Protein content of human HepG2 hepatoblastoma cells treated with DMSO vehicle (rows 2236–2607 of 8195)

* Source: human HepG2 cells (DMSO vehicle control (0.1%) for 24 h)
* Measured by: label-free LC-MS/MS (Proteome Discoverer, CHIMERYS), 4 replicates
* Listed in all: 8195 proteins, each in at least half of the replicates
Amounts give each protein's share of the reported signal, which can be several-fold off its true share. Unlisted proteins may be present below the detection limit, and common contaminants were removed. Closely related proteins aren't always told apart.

| Gene | Protein id | Protein name | Amount (ppm) |
| --- | --- | --- | --- |
| HSP90AB4P | Q58FF6 | Putative heat shock protein HSP 90-beta 4 | 58 |
| DIMT1 | Q9UNQ2 | Dimethyladenosine transferase | 57 |
| RBM4 | Q9BWF3 | RNA-binding protein 4 | 57 |
| COPS3 | Q9UNS2 | COP9 signalosome complex subunit 3 | 57 |
| MRPS17 | Q9Y2R5 | Small ribosomal subunit protein uS17m | 57 |
| TMED1 | Q13445 | Transmembrane emp24 domain-containing protein 1 | 57 |
| DNAJC8 | O75937 | DnaJ homolog subfamily C member 8 | 57 |
| PUM1 | Q14671 | Pumilio homolog 1 | 57 |
| CRELD1 | Q96HD1 | Protein disulfide isomerase CRELD1 | 57 |
| RPP30 | P78346 | Ribonuclease P protein subunit p30 | 57 |
| MACROD1 | Q9BQ69 | ADP-ribose glycohydrolase MACROD1 | 57 |
| RNF40 | O75150 | E3 ubiquitin-protein ligase BRE1B | 57 |
| INSR | P06213 | Insulin receptor | 57 |
| LARP4B | Q92615 | La-related protein 4B | 57 |
| HGS | O14964 | Hepatocyte growth factor-regulated tyrosine kinase substrate | 57 |
| TMT1B | Q6UX53 | Thiol S-methyltransferase TMT1B | 57 |
| PCNP | Q8WW12 | PEST proteolytic signal-containing nuclear protein | 57 |
| SPTBN2 | O15020 | Spectrin beta chain, non-erythrocytic 2 | 57 |
| SMARCA2 | P51531 | SWI/SNF-related matrix-associated actin-dependent regulator of chromatin subfamily A member 2 | 57 |
| PPIL4 | Q8WUA2 | Peptidyl-prolyl cis-trans isomerase-like 4 | 57 |
| NHP2 | Q9NX24 | H/ACA ribonucleoprotein complex subunit 2 | 57 |
| LSG1 | Q9H089 | Large subunit GTPase 1 homolog | 57 |
| ARAP1 | Q96P48 | Arf-GAP with Rho-GAP domain, ANK repeat and PH domain-containing protein 1 | 57 |
| RSU1 | Q15404 | Ras suppressor protein 1 | 57 |
| NBN | O60934 | Nibrin | 57 |
| RNF20 | Q5VTR2 | E3 ubiquitin-protein ligase BRE1A | 57 |
| GUF1 | Q8N442 | Translation factor GUF1, mitochondrial | 57 |
| COPS6 | Q7L5N1 | COP9 signalosome complex subunit 6 | 56 |
| PPWD1 | Q96BP3 | Peptidylprolyl isomerase domain and WD repeat-containing protein 1 | 56 |
| GALE | Q14376 | UDP-glucose 4-epimerase | 56 |
| ILKAP | Q9H0C8 | Integrin-linked kinase-associated serine/threonine phosphatase 2C | 56 |
| MYG1 | Q9HB07 | MYG1 exonuclease | 56 |
| ARID1B | Q8NFD5 | AT-rich interactive domain-containing protein 1B | 56 |
| MCM3AP | O60318 | Germinal-center associated nuclear protein | 56 |
| STAG2 | Q8N3U4 | Cohesin subunit SA-2 | 56 |
| DHX33 | Q9H6R0 | ATP-dependent RNA helicase DHX33 | 56 |
| GSTT1 | P30711 | Glutathione S-transferase theta-1 | 56 |
| GOPC | Q9HD26 | Golgi-associated PDZ and coiled-coil motif-containing protein | 56 |
| DNAAF5 | Q86Y56 | Dynein axonemal assembly factor 5 | 56 |
| POLR2C | P19387 | DNA-directed RNA polymerase II subunit RPB3 | 56 |
| GPAA1 | O43292 | GPI-anchor transamidase component GPAA1 | 56 |
| MRPL53 | Q96EL3 | Large ribosomal subunit protein mL53 | 56 |
| MORC2 | Q9Y6X9 | ATPase MORC2 | 56 |
| PTPRA | P18433 | Receptor-type tyrosine-protein phosphatase alpha | 56 |
| C2orf72 | A6NCS6 | Uncharacterized protein C2orf72 | 56 |
| SUN1 | O94901 | SUN domain-containing protein 1 | 56 |
| UTP11 | Q9Y3A2 | Probable U3 small nucleolar RNA-associated protein 11 | 55 |
| EIF2B3 | Q9NR50 | Translation initiation factor eIF2B subunit gamma | 55 |
| POMGNT1 | Q8WZA1 | Protein O-linked-mannose beta-1,2-N-acetylglucosaminyltransferase 1 | 55 |
| RAB23 | Q9ULC3 | Ras-related protein Rab-23 | 55 |
| FUCA1 | P04066 | Tissue alpha-L-fucosidase | 55 |
| LPP | Q93052 | Lipoma-preferred partner | 55 |
| SVIL | O95425 | Supervillin | 55 |
| VTA1 | Q9NP79 | Vacuolar protein sorting-associated protein VTA1 homolog | 55 |
| DPP4 | P27487 | Dipeptidyl peptidase 4 | 55 |
| MPP7 | Q5T2T1 | MAGUK p55 subfamily member 7 | 55 |
| HBS1L | Q9Y450 | HBS1-like protein | 55 |
| DDRGK1 | Q96HY6 | DDRGK domain-containing protein 1 | 55 |
| PALM2AKAP2 | Q9Y2D5 | PALM2-AKAP2 fusion protein | 55 |
| NUFIP2 | Q7Z417 | FMR1-interacting protein NUFIP2 | 55 |
| KIAA2013 | Q8IYS2 | Uncharacterized protein KIAA2013 | 55 |
| DYNLL1 | P63167 | Dynein light chain 1, cytoplasmic | 55 |
| CAMK2D | Q13557 | Calcium/calmodulin-dependent protein kinase type II subunit delta | 55 |
| TOMM5 | Q8N4H5 | Mitochondrial import receptor subunit TOM5 homolog | 55 |
| HSD17B8 | Q92506 | (3R)-3-hydroxyacyl-CoA dehydrogenase | 55 |
| SH3BP4 | Q9P0V3 | SH3 domain-binding protein 4 | 55 |
| PNO1 | Q9NRX1 | RNA-binding protein PNO1 | 55 |
| RAB11B | Q15907 | Ras-related protein Rab-11B | 55 |
| CDC23 | Q9UJX2 | Cell division cycle protein 23 homolog | 55 |
| HDAC1 | Q13547 | Histone deacetylase 1 | 55 |
| ARMC8 | Q8IUR7 | Armadillo repeat-containing protein 8 | 55 |
| KIF13B | Q9NQT8 | Kinesin-like protein KIF13B | 55 |
| CD59 | P13987 | CD59 glycoprotein | 55 |
| LDAH | Q9H6V9 | Lipid droplet-associated hydrolase | 54 |
| SMC6 | Q96SB8 | Structural maintenance of chromosomes protein 6 | 54 |
| ATP5MJ | P56378 | ATP synthase F(0) complex subunit j, mitochondrial | 54 |
| SYNGR2 | O43760 | Synaptogyrin-2 | 54 |
| AJUBA | Q96IF1 | LIM domain-containing protein ajuba | 54 |
| PITPNB | P48739 | Phosphatidylinositol transfer protein beta isoform | 54 |
| RAI14 | Q9P0K7 | Ankycorbin | 54 |
| CTDSPL2 | Q05D32 | CTD small phosphatase-like protein 2 | 54 |
| PTGR1 | Q14914 | Prostaglandin reductase 1 | 54 |
| UBR5 | O95071 | E3 ubiquitin-protein ligase UBR5 | 54 |
| LIN28B | Q6ZN17 | Protein lin-28 homolog B | 54 |
| TMEM70 | Q9BUB7 | Transmembrane protein 70, mitochondrial | 54 |
| TAMM41 | Q96BW9 | Phosphatidate cytidylyltransferase, mitochondrial | 54 |
| HSPA13 | P48723 | Heat shock 70 kDa protein 13 | 54 |
| ADRM1 | Q16186 | Proteasomal ubiquitin receptor ADRM1 | 54 |
| FABP5 | Q01469 | Fatty acid-binding protein 5 | 54 |
| SPG7 | Q9UQ90 | Mitochondrial inner membrane m-AAA protease component paraplegin | 54 |
| NAA50 | Q9GZZ1 | N-alpha-acetyltransferase 50 | 54 |
| TMTC3 | Q6ZXV5 | Protein O-mannosyl-transferase TMTC3 | 54 |
| DPP9 | Q86TI2 | Dipeptidyl peptidase 9 | 54 |
| MRPS11 | P82912 | Small ribosomal subunit protein uS11m | 54 |
| EXOSC3 | Q9NQT5 | Exosome complex component RRP40 | 54 |
| PPL | O60437 | Periplakin | 54 |
| FKBP1A | P62942 | Peptidyl-prolyl cis-trans isomerase FKBP1A | 54 |
| TBCA | O75347 | Tubulin-specific chaperone A | 54 |
| ABT1 | Q9ULW3 | Activator of basal transcription 1 | 54 |
| MRPS24 | Q96EL2 | Small ribosomal subunit protein uS3m | 54 |
| PKLR | P30613 | Pyruvate kinase PKLR | 54 |
| TAGLN | Q01995 | Transgelin | 54 |
| BTF3 | P20290 | Transcription factor BTF3 | 54 |
| TMEM205 | Q6UW68 | Transmembrane protein 205 | 54 |
| SPOUT1 | Q5T280 | 28S rRNA (uridine-N(3))-methyltransferase | 54 |
| TCEA1 | P23193 | Transcription elongation factor A protein 1 | 54 |
| ARPC1A | Q92747 | Actin-related protein 2/3 complex subunit 1A | 54 |
| COA7 | Q96BR5 | Cytochrome c oxidase assembly factor 7 | 54 |
| EED | O75530 | Polycomb protein EED | 54 |
| B4GAT1 | O43505 | Beta-1,4-glucuronyltransferase 1 | 54 |
| ERBB2 | P04626 | Receptor tyrosine-protein kinase erbB-2 | 53 |
| DHX36 | Q9H2U1 | ATP-dependent DNA/RNA helicase DHX36 | 53 |
| EMC8 | O43402 | ER membrane protein complex subunit 8 | 53 |
| CHST14 | Q8NCH0 | Carbohydrate sulfotransferase 14 | 53 |
| CUL4A | Q13619 | Cullin-4A | 53 |
| BIRC6 | Q9NR09 | Dual E2 ubiquitin-conjugating enzyme/E3 ubiquitin-protein ligase BIRC6 | 53 |
| FMNL2 | Q96PY5 | Formin-like protein 2 | 53 |
| MTG1 | Q9BT17 | Mitochondrial ribosome-associated GTPase 1 | 53 |
| P3H3 | Q8IVL6 | Prolyl 3-hydroxylase 3 | 53 |
| LAMP2 | P13473 | Lysosome-associated membrane glycoprotein 2 | 53 |
| SURF6 | O75683 | Surfeit locus protein 6 | 53 |
| RBBP5 | Q15291 | Retinoblastoma-binding protein 5 | 53 |
| SCARB2 | Q14108 | Lysosome membrane protein 2 | 53 |
| SMS | P52788 | Spermine synthase | 53 |
| CTNNAL1 | Q9UBT7 | Alpha-catulin | 53 |
| SIPA1L3 | O60292 | Signal-induced proliferation-associated 1-like protein 3 | 53 |
| NAGLU | P54802 | Alpha-N-acetylglucosaminidase | 53 |
| ZMYM3 | Q14202 | Zinc finger MYM-type protein 3 | 53 |
| ARL2 | P36404 | ADP-ribosylation factor-like protein 2 | 53 |
| TRIM33 | Q9UPN9 | E3 ubiquitin-protein ligase TRIM33 | 53 |
| ANAPC7 | Q9UJX3 | Anaphase-promoting complex subunit 7 | 53 |
| NOM1 | Q5C9Z4 | Nucleolar MIF4G domain-containing protein 1 | 53 |
| ZNF318 | Q5VUA4 | Zinc finger protein 318 | 53 |
| LNPK | Q9C0E8 | Endoplasmic reticulum junction formation protein lunapark | 53 |
| UFM1 | P61960 | Ubiquitin-fold modifier 1 | 53 |
| XPC | Q01831 | DNA repair protein complementing XP-C cells | 53 |
| GOLGA3 | Q08378 | Golgin subfamily A member 3 | 52 |
| CHID1 | Q9BWS9 | Chitinase domain-containing protein 1 | 52 |
| SNAP23 | O00161 | Synaptosomal-associated protein 23 | 52 |
| C2 | P06681 | Complement C2 | 52 |
| DHX29 | Q7Z478 | ATP-dependent RNA helicase DHX29 | 52 |
| TRIM27 | P14373 | Zinc finger protein RFP | 52 |
| DMAP1 | Q9NPF5 | DNA methyltransferase 1-associated protein 1 | 52 |
| CEP131 | Q9UPN4 | Centrosomal protein of 131 kDa | 52 |
| PTGES2 | Q9H7Z7 | Prostaglandin E synthase 2 | 52 |
| HKDC1 | Q2TB90 | Hexokinase HKDC1 | 52 |
| MPDZ | O75970 | Multiple PDZ domain protein | 52 |
| ANXA7 | P20073 | Annexin A7 | 52 |
| LMF2 | Q9BU23 | Lipase maturation factor 2 | 52 |
| ENOPH1 | Q9UHY7 | Enolase-phosphatase E1 | 52 |
| HTATSF1 | O43719 | 17S U2 SnRNP complex component HTATSF1 | 52 |
| PPP6R3 | Q5H9R7 | Serine/threonine-protein phosphatase 6 regulatory subunit 3 | 52 |
| MYO5B | Q9ULV0 | Unconventional myosin-Vb | 52 |
| SYPL1 | Q16563 | Synaptophysin-like protein 1 | 52 |
| BRI3BP | Q8WY22 | BRI3-binding protein | 52 |
| RO60 | P10155 | RNA-binding protein RO60 | 52 |
| NDUFAF2 | Q8N183 | NADH dehydrogenase [ubiquinone] 1 alpha subcomplex assembly factor 2 | 52 |
| EIF2B4 | Q9UI10 | Translation initiation factor eIF2B subunit delta | 52 |
| NPC1 | O15118 | NPC intracellular cholesterol transporter 1 | 52 |
| ENTPD5 | O75356 | Nucleoside diphosphate phosphatase ENTPD5 | 52 |
| COPS5 | Q92905 | COP9 signalosome complex subunit 5 | 52 |
| PFN2 | P35080 | Profilin-2 | 52 |
| PDXK | O00764 | Pyridoxal kinase | 52 |
| MLYCD | O95822 | Malonyl-CoA decarboxylase, mitochondrial | 52 |
| WDHD1 | O75717 | WD repeat and HMG-box DNA-binding protein 1 | 52 |
| MAGI1 | Q96QZ7 | Membrane-associated guanylate kinase, WW and PDZ domain-containing protein 1 | 52 |
| PLD1 | Q13393 | Phospholipase D1 | 52 |
| MVD | P53602 | Diphosphomevalonate decarboxylase | 52 |
| NPTN | Q9Y639 | Neuroplastin | 52 |
| MOB4 | Q9Y3A3 | MOB-like protein phocein | 52 |
| PLAA | Q9Y263 | Phospholipase A-2-activating protein | 52 |
| SUOX | P51687 | Sulfite oxidase, mitochondrial | 52 |
| M6PR | P20645 | Cation-dependent mannose-6-phosphate receptor | 52 |
| AGPS | O00116 | Alkyldihydroxyacetonephosphate synthase, peroxisomal | 52 |
| RRAS2 | P62070 | Ras-related protein R-Ras2 | 52 |
| PRKRA | O75569 | Interferon-inducible double-stranded RNA-dependent protein kinase activator A | 51 |
| NRDC | O43847 | Nardilysin | 51 |
| INTS3 | Q68E01 | Integrator complex subunit 3 | 51 |
| CCDC51 | Q96ER9 | Mitochondrial potassium channel | 51 |
| BAIAP2 | Q9UQB8 | BAR/IMD domain-containing adapter protein 2 | 51 |
| ODR4 | Q5SWX8 | Protein odr-4 homolog | 51 |
| HDAC2 | Q92769 | Histone deacetylase 2 | 51 |
| ECSIT | Q9BQ95 | Evolutionarily conserved signaling intermediate in Toll pathway, mitochondrial | 51 |
| ASNS | P08243 | Asparagine synthetase [glutamine-hydrolyzing] | 51 |
| CTPS2 | Q9NRF8 | CTP synthase 2 | 51 |
| OGT | O15294 | UDP-N-acetylglucosamine--peptide N-acetylglucosaminyltransferase 110 kDa subunit | 51 |
| SHPK | Q9UHJ6 | Sedoheptulokinase | 51 |
| CDKN2AIP | Q9NXV6 | CDKN2A-interacting protein | 51 |
| KIF4A | O95239 | Chromosome-associated kinesin KIF4A | 51 |
| SPEN | Q96T58 | Msx2-interacting protein | 51 |
| YIPF4 | Q9BSR8 | Protein YIPF4 | 51 |
| EXOC2 | Q96KP1 | Exocyst complex component 2 | 51 |
| XRN1 | Q8IZH2 | 5'-3' exoribonuclease 1 | 51 |
| CAMSAP3 | Q9P1Y5 | Calmodulin-regulated spectrin-associated protein 3 | 51 |
| HAGH | Q16775 | Hydroxyacylglutathione hydrolase, mitochondrial | 51 |
| DBI | P07108 | Acyl-CoA-binding protein | 51 |
| HDHD3 | Q9BSH5 | Haloacid dehalogenase-like hydrolase domain-containing protein 3 | 51 |
| ZNF189 | O75820 | Zinc finger protein 189 | 51 |
| AK1 | P00568 | Adenylate kinase isoenzyme 1 | 51 |
| ARMC1 | Q9NVT9 | Armadillo repeat-containing protein 1 | 51 |
| PAPOLA | P51003 | Poly(A) polymerase alpha | 50 |
| PPP1CC | P36873 | Serine/threonine-protein phosphatase PP1-gamma catalytic subunit | 50 |
| OCIAD1 | Q9NX40 | OCIA domain-containing protein 1 | 50 |
| GRWD1 | Q9BQ67 | Glutamate-rich WD repeat-containing protein 1 | 50 |
| LLGL2 | Q6P1M3 | LLGL scribble cell polarity complex component 2 | 50 |
| COPG2 | Q9UBF2 | Coatomer subunit gamma-2 | 50 |
| GHDC | Q8N2G8 | GH3 domain-containing protein | 50 |
| CYRIB | Q9NUQ9 | CYFIP-related Rac1 interactor B | 50 |
| TOMM34 | Q15785 | Mitochondrial import receptor subunit TOM34 | 50 |
| PLBD2 | Q8NHP8 | Putative phospholipase B-like 2 | 50 |
| POLE | Q07864 | DNA polymerase epsilon catalytic subunit A | 50 |
| SLC25A20 | O43772 | Mitochondrial carnitine/acylcarnitine carrier protein | 50 |
| CLGN | O14967 | Calmegin | 50 |
| LDLR | P01130 | Low-density lipoprotein receptor | 50 |
| HSPG2 | P98160 | Basement membrane-specific heparan sulfate proteoglycan core protein | 50 |
| TIA1 | P31483 | Cytotoxic granule associated RNA binding protein TIA1 | 50 |
| SF3B5 | Q9BWJ5 | Splicing factor 3B subunit 5 | 50 |
| CSTB | P04080 | Cystatin-B | 50 |
| RHOT1 | Q8IXI2 | Mitochondrial Rho GTPase 1 | 50 |
| DPF2 | Q92785 | Zinc finger protein ubi-d4 | 50 |
| DNAJC9 | Q8WXX5 | DnaJ homolog subfamily C member 9 | 50 |
| CNN2 | Q99439 | Calponin-2 | 50 |
| SLC30A1 | Q9Y6M5 | Proton-coupled zinc antiporter SLC30A1 | 49 |
| KDM3A | Q9Y4C1 | Lysine-specific demethylase 3A | 49 |
| PLEKHA7 | Q6IQ23 | Pleckstrin homology domain-containing family A member 7 | 49 |
| REEP6 | Q96HR9 | Receptor expression-enhancing protein 6 | 49 |
| KLC4 | Q9NSK0 | Kinesin light chain 4 | 49 |
| RPTOR | Q8N122 | Regulatory-associated protein of mTOR | 49 |
| RBM5 | P52756 | RNA-binding protein 5 | 49 |
| AGFG1 | P52594 | Arf-GAP domain and FG repeat-containing protein 1 | 49 |
| TAP1 | Q03518 | Antigen peptide transporter 1 | 49 |
| SORBS3 | O60504 | Vinexin | 49 |
| TUBB3 | Q13509 | Tubulin beta-3 chain | 49 |
| TRMT6 | Q9UJA5 | tRNA (adenine(58)-N(1))-methyltransferase non-catalytic subunit TRM6 | 49 |
| HMGCL | P35914 | Hydroxymethylglutaryl-CoA lyase, mitochondrial | 49 |
| TCF20 | Q9UGU0 | Transcription factor 20 | 49 |
| CDK6 | Q00534 | Cyclin-dependent kinase 6 | 49 |
| NDUFS6 | O75380 | NADH dehydrogenase [ubiquinone] iron-sulfur protein 6, mitochondrial | 49 |
| PPME1 | Q9Y570 | Protein phosphatase methylesterase 1 | 49 |
| H6PD | O95479 | GDH/6PGL endoplasmic bifunctional protein | 49 |
| UBFD1 | O14562 | Ubiquitin domain-containing protein UBFD1 | 49 |
| ALDH16A1 | Q8IZ83 | Aldehyde dehydrogenase family 16 member A1 | 49 |
| WDR11 | Q9BZH6 | WD repeat-containing protein 11 | 49 |
| PSMB4 | P28070 | Proteasome subunit beta type-4 | 49 |
| METTL3 | Q86U44 | N(6)-adenosine-methyltransferase catalytic subunit METTL3 | 49 |
| HLA-C | P10321 | HLA class I histocompatibility antigen, C alpha chain | 49 |
| TWF1 | Q12792 | Twinfilin-1 | 49 |
| POFUT2 | Q9Y2G5 | GDP-fucose protein O-fucosyltransferase 2 | 49 |
| ATRN | O75882 | Attractin | 49 |
| VPS13A | Q96RL7 | Intermembrane lipid transfer protein VPS13A | 48 |
| CISD1 | Q9NZ45 | CDGSH iron-sulfur domain-containing protein 1 | 48 |
| FHOD1 | Q9Y613 | FH1/FH2 domain-containing protein 1 | 48 |
| NSUN4 | Q96CB9 | 5-cytosine rRNA methyltransferase NSUN4 | 48 |
| NELFE | P18615 | Negative elongation factor E | 48 |
| SOAT1 | P35610 | Sterol O-acyltransferase 1 | 48 |
| QKI | Q96PU8 | KH domain-containing RNA-binding protein QKI | 48 |
| SLC6A11 | P48066 | Sodium- and chloride-dependent GABA transporter 3 | 48 |
| CLNS1A | P54105 | Methylosome subunit pICln | 48 |
| NFXL1 | Q6ZNB6 | NF-X1-type zinc finger protein NFXL1 | 48 |
| ORC5 | O43913 | Origin recognition complex subunit 5 | 48 |
| GPKOW | Q92917 | G-patch domain and KOW motifs-containing protein | 48 |
| REEP5 | Q00765 | Receptor expression-enhancing protein 5 | 48 |
| TGOLN2 | O43493 | Trans-Golgi network integral membrane protein 2 | 48 |
| FANCD2 | Q9BXW9 | Fanconi anemia group D2 protein | 48 |
| MAPRE2 | Q15555 | Microtubule-associated protein RP/EB family member 2 | 48 |
| KANK1 | Q14678 | KN motif and ankyrin repeat domain-containing protein 1 | 48 |
| VPS13C | Q709C8 | Intermembrane lipid transfer protein VPS13C | 48 |
| SCAMP4 | Q969E2 | Secretory carrier-associated membrane protein 4 | 48 |
| RETREG3 | Q86VR2 | Reticulophagy regulator 3 | 48 |
| PRKAG1 | P54619 | 5'-AMP-activated protein kinase subunit gamma-1 | 48 |
| GADD45GIP1 | Q8TAE8 | Large ribosomal subunit protein mL64 | 48 |
| USP34 | Q70CQ2 | Ubiquitin carboxyl-terminal hydrolase 34 | 48 |
| NAE1 | Q13564 | NEDD8-activating enzyme E1 regulatory subunit | 48 |
| CLCC1 | Q96S66 | Chloride channel CLIC-like protein 1 | 47 |
| RAB3GAP1 | Q15042 | Rab3 GTPase-activating protein catalytic subunit | 47 |
| EXOSC9 | Q06265 | Exosome complex component RRP45 | 47 |
| GPR89B | P0CG08 | Golgi pH regulator B | 47 |
| UBA3 | Q8TBC4 | NEDD8-activating enzyme E1 catalytic subunit | 47 |
| IDI1 | Q13907 | Isopentenyl-diphosphate Delta-isomerase 1 | 47 |
| LRRC1 | Q9BTT6 | Leucine-rich repeat-containing protein 1 | 47 |
| RHOG | P84095 | Rho-related GTP-binding protein RhoG | 47 |
| CYBA | P13498 | Cytochrome b-245 light chain | 47 |
| ZMYM4 | Q5VZL5 | Zinc finger MYM-type protein 4 | 47 |
| PTPA | Q15257 | Serine/threonine-protein phosphatase 2A activator | 47 |
| METAP2 | P50579 | Methionine aminopeptidase 2 | 47 |
| RPUSD3 | Q6P087 | Mitochondrial mRNA pseudouridine synthase RPUSD3 | 47 |
| RAP1GDS1 | P52306 | Rap1 GTPase-GDP dissociation stimulator 1 | 47 |
| WDR82 | Q6UXN9 | WD repeat-containing protein 82 | 47 |
| STRN | O43815 | Striatin | 47 |
| NOP16 | Q9Y3C1 | Nucleolar protein 16 | 47 |
| CPT1A | P50416 | Carnitine O-palmitoyltransferase 1, liver isoform | 47 |
| FAM114A1 | Q8IWE2 | Protein NOXP20 | 47 |
| GATAD2A | Q86YP4 | Transcriptional repressor p66-alpha | 47 |
| EXOC4 | Q96A65 | Exocyst complex component 4 | 47 |
| FAM98B | Q52LJ0 | Protein FAM98B | 47 |
| APOOL | Q6UXV4 | MICOS complex subunit MIC27 | 47 |
| TIMM23 | O14925 | Mitochondrial import inner membrane translocase subunit Tim23 | 47 |
| POLR2H | P52434 | DNA-directed RNA polymerases I, II, and III subunit RPABC3 | 47 |
| MAGED2 | Q9UNF1 | Melanoma-associated antigen D2 | 47 |
| PHKA2 | P46019 | Phosphorylase b kinase regulatory subunit alpha, liver isoform | 47 |
| LAMTOR1 | Q6IAA8 | Ragulator complex protein LAMTOR1 | 47 |
| EXOSC1 | Q9Y3B2 | Exosome complex component CSL4 | 47 |
| CRK | P46108 | Adapter molecule crk | 47 |
| ARPC5 | O15511 | Actin-related protein 2/3 complex subunit 5 | 47 |
| GAR1 | Q9NY12 | H/ACA ribonucleoprotein complex subunit 1 | 47 |
| MFAP1 | P55081 | Microfibrillar-associated protein 1 | 46 |
| OGFOD1 | Q8N543 | Prolyl 3-hydroxylase OGFOD1 | 46 |
| VAC14 | Q08AM6 | Protein VAC14 homolog | 46 |
| POLA1 | P09884 | DNA polymerase alpha catalytic subunit | 46 |
| NCBP3 | Q53F19 | Nuclear cap-binding protein subunit 3 | 46 |
| THOC3 | Q96J01 | THO complex subunit 3 | 46 |
| NDUFA7 | O95182 | NADH dehydrogenase [ubiquinone] 1 alpha subcomplex subunit 7 | 46 |
| LUC7L | Q9NQ29 | Putative RNA-binding protein Luc7-like 1 | 46 |
| CSTF2 | P33240 | Cleavage stimulation factor subunit 2 | 46 |
| REXO4 | Q9GZR2 | RNA exonuclease 4 | 46 |
| KIF2A | O00139 | Kinesin-like protein KIF2A | 46 |
| AP3M1 | Q9Y2T2 | AP-3 complex subunit mu-1 | 46 |
| DICER1 | Q9UPY3 | Endoribonuclease Dicer | 46 |
| TNPO2 | O14787 | Transportin-2 | 46 |
| MCFD2 | Q8NI22 | Multiple coagulation factor deficiency protein 2 | 46 |
| AAMP | Q13685 | Angio-associated migratory cell protein | 46 |
| GNPNAT1 | Q96EK6 | Glucosamine 6-phosphate N-acetyltransferase | 46 |
| PPP4R3A | Q6IN85 | Serine/threonine-protein phosphatase 4 regulatory subunit 3A | 46 |
| SIGMAR1 | Q99720 | Sigma non-opioid intracellular receptor 1 | 46 |
| TRMT1L | Q7Z2T5 | tRNA (guanine(27)-N(2))-dimethyltransferase | 46 |
| IDH3G | P51553 | Isocitrate dehydrogenase [NAD] subunit gamma, mitochondrial | 46 |
| DDX31 | Q9H8H2 | ATP-dependent DNA helicase DDX31 | 46 |
| DYNLRB1 | Q9NP97 | Dynein light chain roadblock-type 1 | 46 |
| IER3IP1 | Q9Y5U9 | Immediate early response 3-interacting protein 1 | 46 |
| KIF13A | Q9H1H9 | Kinesin-like protein KIF13A | 46 |
| INTS4 | Q96HW7 | Integrator complex subunit 4 | 46 |
| MRPL43 | Q8N983 | Large ribosomal subunit protein mL43 | 46 |
| LONP2 | Q86WA8 | Lon protease homolog 2, peroxisomal | 46 |
| TIMM9 | Q9Y5J7 | Mitochondrial import inner membrane translocase subunit Tim9 | 46 |
| SRCAP | Q6ZRS2 | Helicase SRCAP | 46 |
| ZNF512B | Q96KM6 | Zinc finger protein 512B | 46 |
| D2HGDH | Q8N465 | D-2-hydroxyglutarate dehydrogenase, mitochondrial | 46 |
| CAB39 | Q9Y376 | Calcium-binding protein 39 | 46 |
| EHD4 | Q9H223 | EH domain-containing protein 4 | 46 |
| HTT | P42858 | Huntingtin | 46 |
| CHD1L | Q86WJ1 | Chromodomain-helicase-DNA-binding protein 1-like | 46 |
| RHOA | P61586 | Transforming protein RhoA | 46 |
| AGPAT3 | Q9NRZ7 | 1-acyl-sn-glycerol-3-phosphate acyltransferase gamma | 46 |
| PSMB3 | P49720 | Proteasome subunit beta type-3 | 45 |
| RPRD1A | Q96P16 | Regulation of nuclear pre-mRNA domain-containing protein 1A | 45 |
| PPP5C | P53041 | Serine/threonine-protein phosphatase 5 | 45 |
| VASN | Q6EMK4 | Vasorin | 45 |
| DYSF | O75923 | Dysferlin | 45 |
| MT-ATP8 | P03928 | ATP synthase F(0) complex subunit 8 | 45 |
| CDC27 | P30260 | Cell division cycle protein 27 homolog | 45 |
| NLE1 | Q9NVX2 | Notchless protein homolog 1 | 45 |
| GNA11 | P29992 | Guanine nucleotide-binding protein subunit alpha-11 | 45 |
| NRM | Q8IXM6 | Nurim | 45 |
| SENP3 | Q9H4L4 | Sentrin-specific protease 3 | 45 |
| MRS2 | Q9HD23 | Magnesium transporter MRS2 homolog, mitochondrial | 45 |
| MTX2 | O75431 | Metaxin-2 | 45 |
| ARG2 | P78540 | Arginase-2, mitochondrial | 45 |
| GOLPH3 | Q9H4A6 | Golgi phosphoprotein 3 | 45 |
| PCID2 | Q5JVF3 | PCI domain-containing protein 2 | 45 |
| POLD1 | P28340 | DNA polymerase delta catalytic subunit | 45 |
| ABCB8 | Q9NUT2 | Mitochondrial potassium channel ATP-binding subunit | 45 |
| DCPS | Q96C86 | m7GpppX diphosphatase | 45 |
| TGFBR2 | P37173 | TGF-beta receptor type-2 | 45 |
| ITPRID2 | P28290 | Protein ITPRID2 | 45 |
| RAB6A | P20340 | Ras-related protein Rab-6A | 45 |
| PAIP1 | Q9H074 | Polyadenylate-binding protein-interacting protein 1 | 45 |
| NSUN5 | Q96P11 | 28S rRNA (cytosine-C(5))-methyltransferase | 45 |
| TSNAX | Q99598 | Translin-associated protein X | 45 |
| ACTA2 | P62736 | Actin, aortic smooth muscle | 45 |
| S100A13 | Q99584 | Protein S100-A13 | 45 |
| RALB | P11234 | Ras-related protein Ral-B | 45 |
| POGLUT2 | Q6UW63 | Protein O-glucosyltransferase 2 | 45 |